# Equus caballus EEF1A2 eukaryotic translation elongation factor 1 alpha 2

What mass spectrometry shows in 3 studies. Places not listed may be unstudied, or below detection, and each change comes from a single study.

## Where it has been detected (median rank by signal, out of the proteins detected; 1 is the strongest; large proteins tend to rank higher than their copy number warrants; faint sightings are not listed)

  right ventricle; #160 of 4600 (1 study)
  left ventricle; #150 of 3600 (2 studies, 120 to 190)
  left atrium; #160 of 3100 (3 studies, 150 to 670)
  right atrium; #180 of 3900 (2 studies, 170 to 190)